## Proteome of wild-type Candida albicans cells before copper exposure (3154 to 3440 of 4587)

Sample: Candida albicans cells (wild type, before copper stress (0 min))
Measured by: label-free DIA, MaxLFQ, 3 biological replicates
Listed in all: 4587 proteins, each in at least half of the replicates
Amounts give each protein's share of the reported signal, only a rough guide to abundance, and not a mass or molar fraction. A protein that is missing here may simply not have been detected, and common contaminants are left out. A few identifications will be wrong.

| rank | symbol | protein name | share (ppm) | seen in |
| --- | --- | --- | --- | --- |
| 3154 | IFD1 | NADP-dependent oxidoreductase domain-containing protein | 11 | 3/3 |
| 3155 | CAALFM_C504410CA | pH-response transcription factor pacC/RIM101 | 11 | 3/3 |
| 3156 | MED11 | Mediator of RNA polymerase II transcription subunit 11 | 11 | 3/3 |
| 3157 | TSM1 | Transcription initiation factor TFIID subunit 2 | 11 | 3/3 |
| 3158 | CAALFM_CR06060WA | Transcription regulator LGE1 helical region domain-containing protein | 11 | 3/3 |
| 3159 | PTC8 | Protein phosphatase | 11 | 3/3 |
| 3160 | CAALFM_C403130WA | GPI-anchor transamidase subunit | 11 | 3/3 |
| 3161 | CAALFM_C303080WA | Uncharacterized protein | 11 | 3/3 |
| 3162 | IPK2 | Kinase | 11 | 3/3 |
| 3163 | BTS1 | Farnesyltranstransferase | 11 | 3/3 |
| 3164 | DPP2 | Phosphatidate phosphatase | 11 | 3/3 |
| 3165 | CAALFM_CR00830WA | RNA polymerase II-associated protein 3 | 11 | 3/3 |
| 3166 | CAALFM_CR10230WA | AHC1-like C2H2 zinc-finger domain-containing protein | 11 | 3/3 |
| 3167 | FGR39 | Fgr39p | 11 | 3/3 |
| 3168 | CAALFM_C207920WA | methylated diphthine methylhydrolase | 11 | 3/3 |
| 3169 | OCA5 | Oxidant-induced cell-cycle arrest protein 5 | 11 | 3/3 |
| 3170 | NRG1 | Transcriptional regulator NRG1 | 11 | 3/3 |
| 3171 | GLN3 | Nitrogen-responsive transcriptional regulator | 11 | 3/3 |
| 3172 | CAALFM_CR05560WA | RNA polymerase II transcription factor B subunit 2 | 11 | 3/3 |
| 3173 | PTP1 | protein-tyrosine-phosphatase | 11 | 3/3 |
| 3174 | SAK1 | non-specific serine/threonine protein kinase | 11 | 3/3 |
| 3175 | MKK2 | mitogen-activated protein kinase kinase | 11 | 3/3 |
| 3176 | PET112 | Glutamyl-tRNA(Gln) amidotransferase subunit B, mitochondrial | 11 | 3/3 |
| 3177 | IHD1 | Induced during hyphae development protein 1 | 11 | 3/3 |
| 3178 | MDM36 | Uncharacterized protein | 11 | 3/3 |
| 3179 | CAALFM_C600290WA | Ndc10 domain-containing protein | 11 | 3/3 |
| 3180 | PTC1 | Type 2C protein phosphatase | 11 | 3/3 |
| 3181 | MCD1 | Kleisin alpha | 11 | 3/3 |
| 3182 | CCC2 | Cu(2+)-transporting P-type ATPase | 11 | 3/3 |
| 3183 | CAALFM_C503740WA | Metallo-beta-lactamase domain-containing protein | 11 | 3/3 |
| 3184 | DSE1 | Protein DSE1 | 11 | 3/3 |
| 3185 | DCG1 | Dcg1p | 11 | 3/3 |
| 3186 | NUT2 | Mediator of RNA polymerase II transcription subunit 10 | 11 | 3/3 |
| 3187 | IPK1 | Inositol-pentakisphosphate 2-kinase | 11 | 3/3 |
| 3188 | CAALFM_C210060CA | Pantetheine-phosphate adenylyltransferase | 11 | 3/3 |
| 3189 | VPS52 | Vps52p | 10 | 3/3 |
| 3190 | CAALFM_C106670WA | Uncharacterized protein | 10 | 3/3 |
| 3191 | CAALFM_C112480WA | Ribonucleases P/MRP subunit Pop8-like domain-containing protein | 10 | 3/3 |
| 3192 | KIS2 | Kis2p | 10 | 3/3 |
| 3193 | SCP1 | Scp1p | 10 | 3/3 |
| 3194 | KIN3 | non-specific serine/threonine protein kinase | 10 | 3/3 |
| 3195 | CAALFM_C100630WA | D-lactate dehydrogenase (cytochrome) | 10 | 3/3 |
| 3196 | CAALFM_C600680CA | Uncharacterized protein | 10 | 3/3 |
| 3197 | CAALFM_C703500WA | Serine/threonine-protein phosphatase | 10 | 3/3 |
| 3198 | YNG2 | Chromatin modification-related protein YNG2 | 10 | 3/3 |
| 3199 | PFS2 | Polyadenylation factor subunit 2 | 10 | 3/3 |
| 3200 | PRP42 | mRNA splicing protein | 10 | 3/3 |
| 3201 | CAALFM_C304540CA | NuA3 HAT complex component NTO1 | 10 | 3/3 |
| 3202 | PRP3 | U4/U6-U5 snRNP complex subunit | 10 | 3/3 |
| 3203 | SPT7 | SAGA complex subunit Spt7 | 10 | 3/3 |
| 3204 | YKU80 | ATP-dependent DNA helicase II subunit 2 | 10 | 3/3 |
| 3205 | IFH1 | Transcriptional regulator IFH1 | 10 | 3/3 |
| 3206 | GPX3 | Glutathione peroxidase-like peroxiredoxin GPX3 | 10 | 3/3 |
| 3207 | CAALFM_C105220CA | RRM domain-containing protein | 10 | 3/3 |
| 3208 | DAL81 | Dal81p | 10 | 3/3 |
| 3209 | SWR1 | Helicase SWR1 | 10 | 3/3 |
| 3210 | CAALFM_C201490CA | General transcription and DNA repair factor IIH | 10 | 3/3 |
| 3211 | MDM10 | Mitochondrial distribution and morphology protein 10 | 10 | 3/3 |
| 3212 | CAALFM_C400070CA | Zinc metalloprotease | 10 | 3/3 |
| 3213 | ESA1 | Histone acetyltransferase ESA1 | 10 | 3/3 |
| 3214 | CPA1 | Carbamoyl phosphate synthase arginine-specific small chain | 10 | 3/3 |
| 3215 | NUS1 | ditrans,polycis-polyprenyl diphosphate synthase [(2E,6E)-farnesyldiphosphate specific] | 10 | 3/3 |
| 3216 | NAG1 | Glucosamine-6-phosphate isomerase | 10 | 3/3 |
| 3217 | CAALFM_C306290WA | YMC020W-like alpha/beta hydrolase domain-containing protein | 10 | 3/3 |
| 3218 | CAALFM_C405340WA | Anaphase promoting complex subunit | 10 | 3/3 |
| 3219 | NBP35 | Cytosolic Fe-S cluster assembly factor NBP35 | 10 | 3/3 |
| 3220 | MED3 | Med3p | 10 | 3/3 |
| 3221 | CAALFM_C600260WA | RING-type E3 ubiquitin transferase | 10 | 3/3 |
| 3222 | DNA2 | DNA replication ATP-dependent helicase/nuclease DNA2 | 10 | 3/3 |
| 3223 | CAALFM_C307350WA | Protein YIP | 10 | 3/3 |
| 3224 | CAALFM_C307430WA | Acid phosphatase | 10 | 3/3 |
| 3225 | MED4 | Mediator of RNA polymerase II transcription subunit 4 | 10 | 3/3 |
| 3226 | CAALFM_CR02930WA | Uncharacterized protein | 10 | 3/3 |
| 3227 | IAH1 | Isoamyl acetate-hydrolyzing esterase | 10 | 3/3 |
| 3228 | CAALFM_C203260WA | PITH domain-containing protein | 10 | 3/3 |
| 3229 | CAALFM_C105400CA | Prokaryotic-type class I peptide chain release factors domain-containing protein | 10 | 3/3 |
| 3230 | CAALFM_C603550CA | RNA polymerase I termination factor | 10 | 3/3 |
| 3231 | ARP1 | Centractin | 10 | 3/3 |
| 3232 | ALG7 | UDP-N-acetylglucosamine--dolichyl-phosphate N-acetylglucosaminephosphotransferase | 10 | 3/3 |
| 3233 | SLT11 | Pre-mRNA-splicing factor SLT11 | 10 | 3/3 |
| 3234 | CAALFM_C109390WA | tRNA dimethylallyltransferase | 10 | 3/3 |
| 3235 | BAS1 | Bas1p | 10 | 3/3 |
| 3236 | RFG1 | Repressor of filamentous growth 1 | 10 | 3/3 |
| 3237 | SPE1 | Ornithine decarboxylase | 10 | 3/3 |
| 3238 | NSL1 | MIND complex subunit | 10 | 3/3 |
| 3239 | CAALFM_C702450WA | Uncharacterized protein | 10 | 3/3 |
| 3240 | CAALFM_C108730WA | Conserved oligomeric Golgi complex subunit 5 | 10 | 3/3 |
| 3241 | CAALFM_C501560CA | Glutathione-disulfide reductase | 10 | 3/3 |
| 3242 | DLD1 | D-lactate dehydrogenase (cytochrome) | 10 | 3/3 |
| 3243 | CAALFM_C112140WA | CoA-binding domain-containing protein | 10 | 3/3 |
| 3244 | CAALFM_C604370WA | Chloride channel protein | 10 | 3/3 |
| 3245 | DUN1 | Serine/threonine protein kinase | 10 | 3/3 |
| 3246 | YAF9 | Protein AF-9 homolog | 10 | 3/3 |
| 3247 | MET1 | Uroporphyrinogen-III C-methyltransferase | 10 | 3/3 |
| 3248 | SOG2 | Sog2p | 10 | 3/3 |
| 3249 | CAALFM_C503560WA | Histone deacetylase complex subunit SAP30 Sin3 binding domain-containing protein | 10 | 3/3 |
| 3250 | AVT1 | Avt1p | 10 | 3/3 |
| 3251 | CAALFM_C405620CA | Uncharacterized protein | 10 | 3/3 |
| 3252 | MON2 | Mon2p | 10 | 3/3 |
| 3253 | SLD5 | DNA replication complex GINS protein SLD5 | 10 | 3/3 |
| 3254 | CAALFM_C501020CA | Sm domain-containing protein | 10 | 3/3 |
| 3255 | SFC1 | Mitochondrial thiamine pyrophosphate carrier 1 | 10 | 3/3 |
| 3256 | CAALFM_C108890CA | U2 snRNP complex subunit | 10 | 3/3 |
| 3257 | CDC23 | Anaphase promoting complex subunit | 10 | 3/3 |
| 3258 | CAALFM_C302030WA | Rhomboid protease | 10 | 3/3 |
| 3259 | CAALFM_CR01170WA | HECT-type E3 ubiquitin transferase | 9.9 | 3/3 |
| 3260 | CAALFM_C113820CA | Uncharacterized protein | 9.9 | 3/3 |
| 3261 | CAALFM_C203700WA | Amidase | 9.9 | 3/3 |
| 3262 | CAALFM_C302670WA | C3H1-type domain-containing protein | 9.9 | 3/3 |
| 3263 | VPS20 | ESCRT-III subunit protein | 9.9 | 3/3 |
| 3264 | KOG1 | Ubiquitin-binding TORC1 subunit | 9.9 | 3/3 |
| 3265 | LPG20 | Aldo-keto reductase superfamily protein | 9.8 | 3/3 |
| 3266 | ZCF8 |  | 9.8 | 3/3 |
| 3267 | ECM42 | Arginine biosynthesis bifunctional protein ArgJ, mitochondrial | 9.8 | 3/3 |
| 3268 | QCE1 | Uncharacterized protein | 9.8 | 3/3 |
| 3269 | KEX2 | Kexin | 9.8 | 3/3 |
| 3270 | CAALFM_C306680CA | Uncharacterized protein | 9.8 | 3/3 |
| 3271 | PHA2 | prephenate dehydratase | 9.8 | 3/3 |
| 3272 | CAALFM_C403150WA | mRNA-binding U2 snRNP complex subunit | 9.8 | 3/3 |
| 3273 | ASK1 | DASH complex subunit ASK1 | 9.8 | 3/3 |
| 3274 | POP4 | Ribonuclease P protein subunit | 9.8 | 3/3 |
| 3275 | CAALFM_CR03330WA | TRIP4/RQT4 C2HC5-type zinc finger domain-containing protein | 9.7 | 3/3 |
| 3276 | VPS27 | Vacuolar protein sorting-associated protein 27 | 9.7 | 3/3 |
| 3277 | CAALFM_C206120CA | Polyadenylation protein | 9.7 | 3/3 |
| 3278 | NAM8 | RRM domain-containing protein | 9.7 | 3/3 |
| 3279 | MNN14 | Putative alpha-1,3-mannosyltransferase MNN14 | 9.7 | 3/3 |
| 3280 | CAALFM_C303770CA | Uncharacterized protein | 9.7 | 3/3 |
| 3281 | PTH1 | Phosphatidate cytidylyltransferase, mitochondrial | 9.7 | 3/3 |
| 3282 | MSO1 | Mso1p | 9.7 | 3/3 |
| 3283 | CAALFM_CR05200CA | Uncharacterized protein | 9.7 | 2/3 |
| 3284 | CAALFM_C104090CA | Cyclin-like domain-containing protein | 9.7 | 3/3 |
| 3285 | SNG3 | Sng3p | 9.7 | 3/3 |
| 3286 | AVT7 | Avt7p | 9.6 | 3/3 |
| 3287 | FRK1 | non-specific serine/threonine protein kinase | 9.6 | 3/3 |
| 3288 | PEA2 | Pea2p | 9.6 | 3/3 |
| 3289 | CAALFM_C209560CA | PCI domain-containing protein | 9.6 | 3/3 |
| 3290 | SNT1 | Snt1p | 9.6 | 3/3 |
| 3291 | CAALFM_C112110CA | Uncharacterized protein | 9.6 | 3/3 |
| 3292 | CAALFM_C501430CA | RNA polymerase II-associated protein RBA50 | 9.6 | 3/3 |
| 3293 | CAALFM_CR07570WA | Uncharacterized protein | 9.6 | 3/3 |
| 3294 | MED6 | Mediator of RNA polymerase II transcription subunit 6 | 9.6 | 3/3 |
| 3295 | CAALFM_C405360CA | Uncharacterized protein | 9.5 | 3/3 |
| 3296 | CAALFM_C701500WA | Uncharacterized protein | 9.5 | 3/3 |
| 3297 | CAALFM_C601960WA | Uncharacterized protein | 9.5 | 3/3 |
| 3298 | CWC15 | Pre-mRNA-splicing factor CWC15 | 9.5 | 3/3 |
| 3299 | CAALFM_C600250WA | AB hydrolase-1 domain-containing protein | 9.5 | 3/3 |
| 3300 | CEM1 | 3-oxoacyl-[acyl-carrier-protein] synthase | 9.5 | 3/3 |
| 3301 | FGR32 | Fgr32p | 9.5 | 3/3 |
| 3302 | TIP41 | Tip41p | 9.5 | 3/3 |
| 3303 | CAALFM_CR02670CA | Uncharacterized protein | 9.4 | 3/3 |
| 3304 | CWT1 | Cwt1p | 9.4 | 3/3 |
| 3305 | EXO1 | Rad2 family nuclease | 9.4 | 3/3 |
| 3306 | CAALFM_C601550CA | DNA polymerase gamma | 9.4 | 3/3 |
| 3307 | CAALFM_C503530CA | Ubiquinone-binding protein | 9.4 | 3/3 |
| 3308 | CAALFM_C504840CA | Uncharacterized protein | 9.4 | 3/3 |
| 3309 | MSC3 | Uncharacterized protein | 9.4 | 3/3 |
| 3310 | SSN3 | Serine/threonine-protein kinase SSN3 | 9.4 | 3/3 |
| 3311 | CAALFM_C301680CA | Uncharacterized protein | 9.4 | 3/3 |
| 3312 | CAALFM_C205400WA | Uncharacterized protein | 9.3 | 3/3 |
| 3313 | DNF1 | Phospholipid-transporting ATPase | 9.3 | 3/3 |
| 3314 | CAALFM_CR03410WA | Uncharacterized protein | 9.3 | 3/3 |
| 3315 | MAC1 | Metal-binding activator 1 | 9.3 | 3/3 |
| 3316 | CAALFM_C205510CA | Histone-binding protein RBBP4-like N-terminal domain-containing protein | 9.3 | 3/3 |
| 3317 | SET3 | Histone-binding protein | 9.3 | 3/3 |
| 3318 | CAALFM_C307330WA | NADP-dependent oxidoreductase domain-containing protein | 9.3 | 3/3 |
| 3319 | MHF1 | Inner kinetochore subunit MHF1 | 9.3 | 3/3 |
| 3320 | CAALFM_C200230WA | arginyltransferase | 9.2 | 3/3 |
| 3321 | CAALFM_C100820WA | PCI domain-containing protein | 9.2 | 3/3 |
| 3322 | DNF3 | Phospholipid-transporting ATPase | 9.2 | 3/3 |
| 3323 | SEC9 | Protein transport protein SEC9 | 9.2 | 3/3 |
| 3324 | CAALFM_CR10800CA | Uncharacterized protein | 9.2 | 3/3 |
| 3325 | CAALFM_C106820WA | C2H2-type domain-containing protein | 9.2 | 3/3 |
| 3326 | CAALFM_C402170CA | Hydrolase | 9.2 | 3/3 |
| 3327 | HAP31 | Hap31p | 9.2 | 3/3 |
| 3328 | CRK1 | Serine/threonine-protein kinase BUR1 | 9.2 | 3/3 |
| 3329 | HXK1 | N-acetylglucosamine kinase 1 | 9.2 | 3/3 |
| 3330 | ESC4 | Esc4p | 9.2 | 3/3 |
| 3331 | SIW14 | diphosphoinositol-polyphosphate diphosphatase | 9.2 | 3/3 |
| 3332 | CAALFM_C200630CA | allantoicase | 9.2 | 3/3 |
| 3333 | CAALFM_C603910CA | U2 snRNP complex subunit | 9.2 | 3/3 |
| 3334 | VPS9 | Guanine nucleotide exchange factor | 9.2 | 3/3 |
| 3335 | GPI7 | GPI ethanolamine phosphate transferase 2 | 9.1 | 3/3 |
| 3336 | ASH2 | Ash2p | 9.1 | 3/3 |
| 3337 | SWC5 | SWR1-complex protein 5 | 9.1 | 3/3 |
| 3338 | CAALFM_C206650CA | U4/U6-U5 snRNP complex subunit | 9.1 | 3/3 |
| 3339 | CAALFM_C206280CA | Autophagy-related protein 25 | 9.1 | 3/3 |
| 3340 | GRR1 | SCF ubiquitin ligase complex subunit | 9.1 | 3/3 |
| 3341 | CAALFM_C101820CA | TFIIH complex kinase subunit | 9.1 | 3/3 |
| 3342 | CAALFM_CR03710CA | Domain of unknown function at the cortex 1 domain-containing protein | 9.1 | 3/3 |
| 3343 | CAALFM_C307110WA | Uncharacterized protein | 9.1 | 3/3 |
| 3344 | CAALFM_C303100CA | Transcriptional coactivator HFI1/ADA1 | 9.1 | 3/3 |
| 3345 | SYM1 | Protein SYM1 | 9.1 | 3/3 |
| 3346 | WAL1 | Actin-binding protein | 9.1 | 3/3 |
| 3347 | CAALFM_C209680WA | t-SNARE coiled-coil homology domain-containing protein | 9.1 | 3/3 |
| 3348 | DAL1 | Allantoinase | 9 | 3/3 |
| 3349 | CAALFM_CR05760CA | Uncharacterized protein | 9 | 3/3 |
| 3350 | CAALFM_C112830CA | Uncharacterized protein | 9 | 3/3 |
| 3351 | MPT5 | Mpt5p | 9 | 3/3 |
| 3352 | GPI13 | GPI ethanolamine phosphate transferase 3, catalytic subunit | 9 | 3/3 |
| 3353 | CAALFM_C702850WA | Uncharacterized protein | 9 | 3/3 |
| 3354 | APL1 | AP complex subunit beta | 9 | 3/3 |
| 3355 | TPO4 | Tpo4p | 9 | 3/3 |
| 3356 | RVS162 | RVS161-like protein RVS162 | 9 | 3/3 |
| 3357 | CAALFM_C400170WA | Damage-regulated import facilitator 1 | 9 | 3/3 |
| 3358 | CAALFM_C300630WA | RAVE complex protein Rav1 C-terminal domain-containing protein | 9 | 3/3 |
| 3359 | SGS1 | DNA 3'-5' helicase | 9 | 3/3 |
| 3360 | KCS1 | Kinase | 9 | 3/3 |
| 3361 | FIP1 | Pre-mRNA polyadenylation factor FIP1 | 8.9 | 3/3 |
| 3362 | FDC1 | Ferulic acid decarboxylase 1 | 8.9 | 3/3 |
| 3363 | CAALFM_C403140CA | Elongator complex protein 5 | 8.9 | 3/3 |
| 3364 | PTC6 | Type 2C protein phosphatase | 8.9 | 3/3 |
| 3365 | VPS28 | Vacuolar protein sorting-associated protein 28 | 8.9 | 3/3 |
| 3366 | CAALFM_C405160CA | Uncharacterized protein | 8.9 | 3/3 |
| 3367 | SHO1 | High osmolarity signaling protein SHO1 | 8.9 | 3/3 |
| 3368 | TLG2 | Tlg2p | 8.9 | 3/3 |
| 3369 | CDC14 | Tyrosine-protein phosphatase CDC14 | 8.9 | 3/3 |
| 3370 | CAALFM_C114330WA | tRNA-5-taurinomethyluridine 2-sulfurtransferase | 8.9 | 3/3 |
| 3371 | CAALFM_C106200WA | Uncharacterized protein | 8.9 | 3/3 |
| 3372 | CAALFM_C400470CA | RING-type domain-containing protein | 8.9 | 3/3 |
| 3373 | BNA7 | Kynurenine formamidase | 8.9 | 3/3 |
| 3374 | ENV7 | non-specific serine/threonine protein kinase | 8.9 | 3/3 |
| 3375 | CAALFM_C500390CA | Uncharacterized protein | 8.9 | 3/3 |
| 3376 | CAALFM_C405790WA | Transport protein particle complex II subunit | 8.9 | 3/3 |
| 3377 | EPL1 | Enhancer of polycomb-like protein 1 | 8.8 | 3/3 |
| 3378 | CAALFM_C205480CA | Cx9C motif-containing protein 4, mitochondrial | 8.8 | 3/3 |
| 3379 | CAALFM_C101400CA | Sphinganine kinase | 8.8 | 3/3 |
| 3380 | RIC1 | Ric1p | 8.8 | 3/3 |
| 3381 | CIS2 | Glutathione hydrolase | 8.8 | 2/3 |
| 3382 | CAALFM_CR10440WA | Telomere length regulation protein ELG1 | 8.8 | 3/3 |
| 3383 | PKH2 | Serine/threonine-protein kinase PKH2 | 8.8 | 3/3 |
| 3384 | SSN2 | Mediator of RNA polymerase II transcription subunit 13 | 8.8 | 3/3 |
| 3385 | AGP2 | Agp2p | 8.8 | 3/3 |
| 3386 | CAALFM_C400580WA | Phosphatase | 8.8 | 3/3 |
| 3387 | CAALFM_C107440WA | VASt domain-containing protein | 8.8 | 3/3 |
| 3388 | CAALFM_CR04270CA | CCHC-type domain-containing protein | 8.8 | 3/3 |
| 3389 | LEU3 | Leucine-responsive transcriptional regulator | 8.7 | 3/3 |
| 3390 | CAS4 | Cas4p | 8.7 | 3/3 |
| 3391 | CAALFM_C111410CA | Uncharacterized protein | 8.7 | 3/3 |
| 3392 | CAALFM_C401990WA | Complex 1 LYR protein domain-containing protein | 8.7 | 3/3 |
| 3393 | CAALFM_C407200CA | Lipid phosphatase | 8.7 | 3/3 |
| 3394 | CAALFM_CR02570CA | Triglyceride lipase | 8.7 | 3/3 |
| 3395 | DAO1 | Dao1p | 8.7 | 3/3 |
| 3396 | ALR1 | Mg(2+) transporter | 8.7 | 3/3 |
| 3397 | ATO2 | Ato2p | 8.7 | 3/3 |
| 3398 | CAALFM_C108780WA | Alkaline phosphatase | 8.7 | 3/3 |
| 3399 | PRP45 | Pre-mRNA-processing protein 45 | 8.7 | 3/3 |
| 3400 | MEA1 | Mea1p | 8.7 | 3/3 |
| 3401 | DUO1 | DASH complex subunit DUO1 | 8.7 | 2/3 |
| 3402 | CAALFM_C106440CA | Uncharacterized protein | 8.7 | 3/3 |
| 3403 | CAALFM_CR03000CA | Thioredoxin domain-containing protein | 8.7 | 3/3 |
| 3404 | MED9 | Mediator of RNA polymerase II transcription subunit 9 | 8.7 | 3/3 |
| 3405 | IMP2 | Mitochondrial inner membrane protease subunit | 8.6 | 3/3 |
| 3406 | CAALFM_C112740WA | USP domain-containing protein | 8.6 | 3/3 |
| 3407 | CAALFM_C602580WA | RNA exonuclease | 8.6 | 3/3 |
| 3408 | CAALFM_C703650WA | Histidinol-phosphatase | 8.6 | 3/3 |
| 3409 | KIP1 | Kinesin-like protein | 8.6 | 3/3 |
| 3410 | CAALFM_C503150WA | Serine/threonine protein kinase | 8.6 | 3/3 |
| 3411 | PPM1 | Leucine carboxyl methyltransferase 1 | 8.6 | 3/3 |
| 3412 | CAALFM_CR03460WA | Bromodomain associated domain-containing protein | 8.5 | 3/3 |
| 3413 | IRO1 | Transcription factor IRO1 | 8.5 | 3/3 |
| 3414 | CAALFM_C303540WA | PCI domain-containing protein | 8.5 | 3/3 |
| 3415 | CAALFM_C107100CA | Uncharacterized protein | 8.5 | 3/3 |
| 3416 | CEF1 | Pre-mRNA-splicing factor CEF1 | 8.5 | 3/3 |
| 3417 | DAD2 | DASH complex subunit DAD2 | 8.5 | 3/3 |
| 3418 | CAALFM_C307450CA | Endodeoxyribonuclease | 8.5 | 3/3 |
| 3419 | CAALFM_C206040CA | N-acetyltransferase | 8.5 | 3/3 |
| 3420 | CAALFM_C406860CA | Cytidine deaminase | 8.5 | 3/3 |
| 3421 | ORC5 | Origin recognition complex subunit 5 | 8.5 | 3/3 |
| 3422 | NEO1 | Phospholipid-transporting ATPase | 8.5 | 3/3 |
| 3423 | CAALFM_C202820CA | Hydrolase | 8.5 | 3/3 |
| 3424 | CAALFM_C111890WA | Carboxymuconolactone decarboxylase-like domain-containing protein | 8.4 | 3/3 |
| 3425 | RRD1 | Serine/threonine-protein phosphatase 2A activator 1 | 8.4 | 3/3 |
| 3426 | CAALFM_C701490WA | Uncharacterized protein | 8.4 | 3/3 |
| 3427 | NNF1 | Kinetochore-associated protein | 8.4 | 3/3 |
| 3428 | CAALFM_C700600CA | Transcriptional protein SWT1 | 8.4 | 3/3 |
| 3429 | LEU5 | Mitochondrial thiamine pyrophosphate carrier 1 | 8.4 | 3/3 |
| 3430 | CAALFM_C500840WA | Uncharacterized protein | 8.4 | 3/3 |
| 3431 | CAALFM_C108140WA | CMP/dCMP-type deaminase domain-containing protein | 8.4 | 3/3 |
| 3432 | CAALFM_CR00290WA | Uncharacterized protein | 8.3 | 3/3 |
| 3433 | HPC2 | Hpc2p | 8.3 | 3/3 |
| 3434 | THI20 | Trifunctional hydroxymethylpyrimidine kinase/phosphomethylpyrimidine kinase/thiaminase | 8.3 | 3/3 |
| 3435 | BMT6 | Beta-mannosyltransferase 6 | 8.3 | 3/3 |
| 3436 | CAALFM_C602680WA | SNAP receptor | 8.3 | 3/3 |
| 3437 | CAALFM_C200870WA | Uncharacterized protein | 8.3 | 3/3 |
| 3438 | CAALFM_CR08980CA | Protein SCD5 | 8.2 | 3/3 |
| 3439 | SEO1 | Permease | 8.2 | 3/3 |
| 3440 | LCL3 | Probable endonuclease LCL3 | 8.2 | 3/3 |